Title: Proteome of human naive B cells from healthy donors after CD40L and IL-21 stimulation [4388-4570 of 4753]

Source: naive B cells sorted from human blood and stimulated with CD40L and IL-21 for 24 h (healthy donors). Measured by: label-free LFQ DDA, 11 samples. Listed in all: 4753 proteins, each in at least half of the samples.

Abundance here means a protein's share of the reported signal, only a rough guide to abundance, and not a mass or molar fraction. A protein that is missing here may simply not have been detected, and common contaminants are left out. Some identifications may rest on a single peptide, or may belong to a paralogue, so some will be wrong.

4388. TAF9, Transcription initiation factor TFIID subunit 9	2.5 ppm, found in 9 of 11
4389. RAB11A, Ras-related protein Rab-11A	2.5 ppm, found in 7 of 11
4390. NVL, Nuclear valosin-containing protein-like	2.5 ppm, found in 7 of 11
4391. MAFG, Transcription factor MafG	2.5 ppm, found in 7 of 11
4392. GSTZ1, Maleylacetoacetate isomerase	2.5 ppm, found in 8 of 11
4393. SEC11C, Signal peptidase complex catalytic subunit SEC11C	2.5 ppm, found in 10 of 11
4394. CSNK1G3, Casein kinase I isoform gamma-3	2.5 ppm, found in 10 of 11
4395. MARCH5	2.5 ppm, found in 8 of 11
4396. FBXO7, F-box only protein 7	2.5 ppm, found in 9 of 11
4397. GNPNAT1, Glucosamine 6-phosphate N-acetyltransferase	2.5 ppm, found in 7 of 11
4398. TUBGCP2, Gamma-tubulin complex component 2	2.5 ppm, found in 7 of 11
4399. MSH3, DNA mismatch repair protein Msh3	2.5 ppm, found in 6 of 11
4400. INPP5K, Inositol polyphosphate 5-phosphatase K	2.5 ppm, found in 9 of 11
4401. RNF170, E3 ubiquitin-protein ligase RNF170	2.5 ppm
4402. SP4, Transcription factor Sp4	2.5 ppm, found in 9 of 11
4403. MPV17, Mitochondrial inner membrane protein Mpv17	2.5 ppm, found in 7 of 11
4404. MRPS10, Small ribosomal subunit protein uS10m	2.4 ppm, found in 7 of 11
4405. SLC39A7, Zinc transporter SLC39A7	2.4 ppm, found in 8 of 11
4406. ZMYM3, Zinc finger MYM-type protein 3	2.4 ppm, found in 8 of 11
4407. SCD, Stearoyl-CoA desaturase	2.4 ppm, found in 8 of 11
4408. PPP2R2D, Serine/threonine-protein phosphatase 2A 55 kDa regulatory subunit B delta isoform	2.4 ppm, found in 7 of 11
4409. RSRC1, Serine/Arginine-related protein 53	2.4 ppm, found in 8 of 11
4410. QSOX1, Sulfhydryl oxidase 1	2.4 ppm, found in 9 of 11
4411. FBXO38, F-box only protein 38	2.4 ppm, found in 8 of 11
4412. INF2, Inverted formin-2	2.4 ppm, found in 7 of 11
4413. MNS1, Meiosis-specific nuclear structural protein 1	2.4 ppm, found in 6 of 11
4414. PCDHGC3, Protocadherin gamma-C3	2.4 ppm, found in 8 of 11
4415. SGTB, Small glutamine-rich tetratricopeptide repeat-containing protein beta	2.4 ppm, found in 7 of 11
4416. EMSY, BRCA2-interacting transcriptional repressor EMSY	2.4 ppm, found in 7 of 11
4417. MTIF3, Translation initiation factor IF-3, mitochondrial	2.4 ppm, found in 8 of 11
4418. COL9A1, Collagen alpha-1(IX) chain	2.4 ppm, found in 8 of 11
4419. SIDT2, SID1 transmembrane family member 2	2.4 ppm, found in 9 of 11
4420. FAR1, Fatty acyl-CoA reductase 1	2.4 ppm, found in 8 of 11
4421. SURF2, Surfeit locus protein 2	2.4 ppm, found in 10 of 11
4422. ZBTB8OS, Protein archease	2.4 ppm, found in 8 of 11
4423. VKORC1L1, Vitamin K epoxide reductase complex subunit 1-like protein 1	2.4 ppm, found in 10 of 11
4424. MAP4K2, Mitogen-activated protein kinase kinase kinase kinase 2	2.3 ppm, found in 10 of 11
4425. IL21R, Interleukin-21 receptor	2.3 ppm, found in 8 of 11
4426. IPO11, Importin-11	2.3 ppm
4427. EIF4ENIF1, Eukaryotic translation initiation factor 4E transporter	2.3 ppm, found in 7 of 11
4428. GTF2H1, General transcription factor IIH subunit 1	2.3 ppm, found in 9 of 11
4429. NAF1, H/ACA ribonucleoprotein complex non-core subunit NAF1	2.3 ppm, found in 9 of 11
4430. TSC22D2, TSC22 domain family protein 2	2.3 ppm
4431. ENGASE, Cytosolic endo-beta-N-acetylglucosaminidase	2.3 ppm, found in 7 of 11
4432. AUH, Methylglutaconyl-CoA hydratase, mitochondrial	2.3 ppm, found in 7 of 11
4433. CHGA, Chromogranin-A	2.3 ppm, found in 6 of 11
4434. PPP1R12C, Protein phosphatase 1 regulatory subunit 12C	2.3 ppm, found in 6 of 11
4435. WDR7, WD repeat-containing protein 7	2.3 ppm, found in 6 of 11
4436. DHODH, Dihydroorotate dehydrogenase (quinone), mitochondrial	2.3 ppm, found in 6 of 11
4437. C1orf52, UPF0690 protein C1orf52	2.3 ppm, found in 7 of 11
4438. SDHC, Succinate dehydrogenase cytochrome b560 subunit, mitochondrial	2.2 ppm, found in 9 of 11
4439. CYB561D2, Transmembrane reductase CYB561D2	2.2 ppm, found in 6 of 11
4440. FOXO1, Forkhead box protein O1	2.2 ppm, found in 7 of 11
4441. CDK2, Cyclin-dependent kinase 2	2.2 ppm, found in 6 of 11
4442. AGMAT, Guanidino acid hydrolase, mitochondrial	2.2 ppm, found in 9 of 11
4443. TNXB, Tenascin-X	2.2 ppm, found in 9 of 11
4444. LYRM7, Complex III assembly factor LYRM7	2.2 ppm, found in 7 of 11
4445. MIF4GD, MIF4G domain-containing protein	2.2 ppm, found in 7 of 11
4446. HTRA1, Serine protease HTRA1	2.2 ppm, found in 10 of 11
4447. TRAPPC13, Trafficking protein particle complex subunit 13	2.2 ppm, found in 9 of 11
4448. WDSUB1, WD repeat, SAM and U-box domain-containing protein 1	2.2 ppm, found in 8 of 11
4449. VWF, von Willebrand factor	2.2 ppm, found in 6 of 11
4450. C3orf38, Uncharacterized protein C3orf38	2.2 ppm, found in 8 of 11
4451. TBCC, Tubulin-specific chaperone C	2.2 ppm, found in 8 of 11
4452. FGFR1OP	2.2 ppm, found in 7 of 11
4453. NFRKB, Nuclear factor related to kappa-B-binding protein	2.1 ppm, found in 7 of 11
4454. STK39, STE20/SPS1-related proline-alanine-rich protein kinase	2.1 ppm, found in 6 of 11
4455. MGAT2, Alpha-1,6-mannosyl-glycoprotein 2-beta-N-acetylglucosaminyltransferase	2.1 ppm, found in 10 of 11
4456. WBSCR16	2.1 ppm, found in 7 of 11
4457. PTPN12, Tyrosine-protein phosphatase non-receptor type 12	2.1 ppm, found in 9 of 11
4458. UBE2F, NEDD8-conjugating enzyme UBE2F	2.1 ppm, found in 6 of 11
4459. MGME1, Mitochondrial genome maintenance exonuclease 1	2.1 ppm, found in 6 of 11
4460. COQ3, Ubiquinone biosynthesis O-methyltransferase, mitochondrial	2.1 ppm, found in 6 of 11
4461. PPP4R1, Serine/threonine-protein phosphatase 4 regulatory subunit 1	2.1 ppm, found in 8 of 11
4462. DNASE2, Deoxyribonuclease-2-alpha	2.1 ppm, found in 6 of 11
4463. C8orf33, UPF0488 protein C8orf33	2.1 ppm, found in 6 of 11
4464. VWA5A, von Willebrand factor A domain-containing protein 5A	2.1 ppm, found in 6 of 11
4465. FPGS, Folylpolyglutamate synthase, mitochondrial	2.1 ppm, found in 7 of 11
4466. ZNF460, Zinc finger protein 460	2.1 ppm, found in 8 of 11
4467. CBLL1, E3 ubiquitin-protein ligase Hakai	2.1 ppm, found in 7 of 11
4468. ZNF281, Zinc finger protein 281	2.1 ppm, found in 7 of 11
4469. MRPS21, Small ribosomal subunit protein bS21m	2.1 ppm, found in 10 of 11
4470. TMEM263, Transmembrane protein 263	2 ppm, found in 6 of 11
4471. UNC119, Protein unc-119 homolog A	2 ppm, found in 7 of 11
4472. MRPL55, Large ribosomal subunit protein mL55	2 ppm, found in 6 of 11
4473. NFXL1, NF-X1-type zinc finger protein NFXL1	2 ppm, found in 7 of 11
4474. CDKAL1, Threonylcarbamoyladenosine tRNA methylthiotransferase	2 ppm, found in 7 of 11
4475. GHDC, GH3 domain-containing protein	2 ppm, found in 7 of 11
4476. COMMD6, COMM domain-containing protein 6	2 ppm, found in 7 of 11
4477. DHX57, Putative ATP-dependent RNA helicase DHX57	2 ppm, found in 6 of 11
4478. NSRP1, Nuclear speckle splicing regulatory protein 1	2 ppm, found in 7 of 11
4479. POLA2, DNA polymerase alpha subunit B	2 ppm, found in 6 of 11
4480. CHMP3, Charged multivesicular body protein 3	2 ppm, found in 7 of 11
4481. VIPAS39, Spermatogenesis-defective protein 39 homolog	2 ppm, found in 8 of 11
4482. TUBB2B/TUBB2A, Tubulin beta-2B chain	2 ppm, found in 7 of 11
4483. ZBTB10, Zinc finger and BTB domain-containing protein 10	2 ppm, found in 10 of 11
4484. IL1RAP, Interleukin-1 receptor accessory protein	2 ppm, found in 7 of 11
4485. ACP5, Tartrate-resistant acid phosphatase type 5	2 ppm, found in 7 of 11
4486. HIRA, Protein HIRA	2 ppm
4487. SLC35F6, Solute carrier family 35 member F6	2 ppm, found in 9 of 11
4488. MYOM1, Myomesin-1	2 ppm, found in 7 of 11
4489. MED16, Mediator of RNA polymerase II transcription subunit 16	2 ppm, found in 8 of 11
4490. MPHOSPH6, M-phase phosphoprotein 6	2 ppm, found in 6 of 11
4491. VMP1, Vacuole membrane protein 1	2 ppm
4492. GALE, UDP-glucose 4-epimerase	2 ppm, found in 8 of 11
4493. TRMT13, tRNA:m(4)X modification enzyme TRM13 homolog	2 ppm, found in 8 of 11
4494. EMC3, ER membrane protein complex subunit 3	2 ppm, found in 8 of 11
4495. ITGB7, Integrin beta-7	2 ppm, found in 6 of 11
4496. FTSJ1, tRNA (cytidine(32)/guanosine(34)-2'-O)-methyltransferase	2 ppm, found in 8 of 11
4497. TBCE, Tubulin-specific chaperone E	1.9 ppm, found in 7 of 11
4498. METTL2B/METTL2A, tRNA N(3)-cytidine methyltransferase METTL2B	1.9 ppm, found in 7 of 11
4499. INTS12, Integrator complex subunit 12	1.9 ppm, found in 9 of 11
4500. PITPNM1, Membrane-associated phosphatidylinositol transfer protein 1	1.9 ppm, found in 7 of 11
4501. ACYP2, Acylphosphatase-2	1.9 ppm, found in 6 of 11
4502. BCL7B, B-cell CLL/lymphoma 7 protein family member B	1.9 ppm, found in 7 of 11
4503. RIPK3, Receptor-interacting serine/threonine-protein kinase 3	1.9 ppm, found in 6 of 11
4504. LTN1, E3 ubiquitin-protein ligase listerin	1.9 ppm, found in 8 of 11
4505. UBR2, E3 ubiquitin-protein ligase UBR2	1.9 ppm, found in 10 of 11
4506. APOL3, Apolipoprotein L3	1.9 ppm, found in 7 of 11
4507. NDUFAF1, Complex I intermediate-associated protein 30, mitochondrial	1.9 ppm, found in 6 of 11
4508. GPS2, G protein pathway suppressor 2	1.9 ppm, found in 6 of 11
4509. COL12A1, Collagen alpha-1(XII) chain	1.9 ppm, found in 8 of 11
4510. STK25, Serine/threonine-protein kinase 25	1.9 ppm, found in 8 of 11
4511. MED9, Mediator of RNA polymerase II transcription subunit 9	1.9 ppm, found in 6 of 11
4512. IGHV1-69-2, Immunoglobulin heavy variable 1-69-2	1.9 ppm, found in 7 of 11
4513. LPGAT1, Acyl-CoA:lysophosphatidylglycerol acyltransferase 1	1.9 ppm, found in 6 of 11
4514. CHCHD1, Small ribosomal subunit protein mS37	1.9 ppm, found in 8 of 11
4515. MFSD10, Major facilitator superfamily domain-containing protein 10	1.8 ppm, found in 6 of 11
4516. PTGR1, Prostaglandin reductase 1	1.8 ppm, found in 6 of 11
4517. CCDC115	1.8 ppm, found in 6 of 11
4518. UBL7, Ubiquitin-like protein 7	1.8 ppm, found in 9 of 11
4519. FAM21C	1.8 ppm, found in 7 of 11
4520. GGACT, Gamma-glutamylaminecyclotransferase	1.8 ppm, found in 9 of 11
4521. STAT4, Signal transducer and activator of transcription 4	1.8 ppm, found in 8 of 11
4522. PHACTR3, Phosphatase and actin regulator 3	1.8 ppm, found in 6 of 11
4523. RNF31, E3 ubiquitin-protein ligase RNF31	1.8 ppm, found in 7 of 11
4524. PTPRJ, Receptor-type tyrosine-protein phosphatase eta	1.8 ppm, found in 6 of 11
4525. THEMIS2, Protein THEMIS2	1.8 ppm, found in 7 of 11
4526. GALNT7, N-acetylgalactosaminyltransferase 7	1.8 ppm, found in 6 of 11
4527. CCDC91, Coiled-coil domain-containing protein 91	1.8 ppm, found in 8 of 11
4528. GCFC2, Intron Large complex component GCFC2	1.8 ppm, found in 6 of 11
4529. NUDT19, Acyl-coenzyme A diphosphatase NUDT19	1.8 ppm, found in 6 of 11
4530. ZNFX1, NFX1-type zinc finger-containing protein 1	1.8 ppm, found in 7 of 11
4531. ZBTB14, Zinc finger and BTB domain-containing protein 14	1.8 ppm, found in 8 of 11
4532. SLC43A2, Large neutral amino acids transporter small subunit 4	1.8 ppm, found in 9 of 11
4533. SPATA5	1.8 ppm, found in 7 of 11
4534. CHCHD7, Coiled-coil-helix-coiled-coil-helix domain-containing protein 7	1.8 ppm, found in 6 of 11
4535. SDF2, Stromal cell-derived factor 2	1.8 ppm, found in 6 of 11
4536. COG1, Conserved oligomeric Golgi complex subunit 1	1.8 ppm, found in 7 of 11
4537. LNP	1.7 ppm, found in 6 of 11
4538. EXOC6, Exocyst complex component 6	1.7 ppm, found in 8 of 11
4539. CDH13, Cadherin-13	1.7 ppm, found in 7 of 11
4540. ZNHIT6, Box C/D snoRNA protein 1	1.7 ppm, found in 7 of 11
4541. KANSL2, KAT8 regulatory NSL complex subunit 2	1.7 ppm, found in 9 of 11
4542. POMP, Proteasome maturation protein	1.7 ppm, found in 8 of 11
4543. MT-ND2, NADH-ubiquinone oxidoreductase chain 2	1.7 ppm, found in 8 of 11
4544. ANAPC1, Anaphase-promoting complex subunit 1	1.7 ppm, found in 9 of 11
4545. SPTBN4, Spectrin beta chain, non-erythrocytic 4	1.7 ppm, found in 6 of 11
4546. MPRIP, Myosin phosphatase Rho-interacting protein	1.7 ppm, found in 7 of 11
4547. SIRT6, NAD-dependent protein deacylase sirtuin-6	1.7 ppm, found in 6 of 11
4548. FAM134C	1.7 ppm, found in 7 of 11
4549. MICU1, Calcium uptake protein 1, mitochondrial	1.7 ppm, found in 8 of 11
4550. YTHDF1, YTH domain-containing family protein 1	1.7 ppm, found in 9 of 11
4551. CLN5, Bis(monoacylglycero)phosphate synthase CLN5	1.7 ppm, found in 6 of 11
4552. C3orf17	1.7 ppm, found in 7 of 11
4553. ACOX1, Peroxisomal acyl-coenzyme A oxidase 1	1.7 ppm, found in 7 of 11
4554. TOR1A, Torsin-1A	1.7 ppm, found in 8 of 11
4555. DICER1, Endoribonuclease Dicer	1.7 ppm, found in 7 of 11
4556. PRSS35, Inactive serine protease 35	1.7 ppm, found in 7 of 11
4557. STX10, Syntaxin-10	1.7 ppm, found in 6 of 11
4558. DCAF11, DDB1- and CUL4-associated factor 11	1.7 ppm, found in 7 of 11
4559. MNT, Max-binding protein MNT	1.7 ppm, found in 6 of 11
4560. ELL3, RNA polymerase II elongation factor ELL3	1.7 ppm, found in 7 of 11
4561. USP28, Ubiquitin carboxyl-terminal hydrolase 28	1.7 ppm, found in 7 of 11
4562. ERCC3, General transcription and DNA repair factor IIH helicase/translocase subunit XPB	1.7 ppm, found in 8 of 11
4563. ERCC1, DNA excision repair protein ERCC-1	1.7 ppm
4564. ATG4C, Cysteine protease ATG4C	1.6 ppm, found in 7 of 11
4565. CORO2B, Coronin-2B	1.6 ppm, found in 10 of 11
4566. MED23, Mediator of RNA polymerase II transcription subunit 23	1.6 ppm, found in 7 of 11
4567. BUD13, BUD13 homolog	1.6 ppm, found in 6 of 11
4568. NID1, Nidogen-1	1.6 ppm, found in 7 of 11
4569. NKTR, NK-tumor recognition protein	1.6 ppm, found in 8 of 11
4570. MAP3K4, Mitogen-activated protein kinase kinase kinase 4	1.6 ppm, found in 6 of 11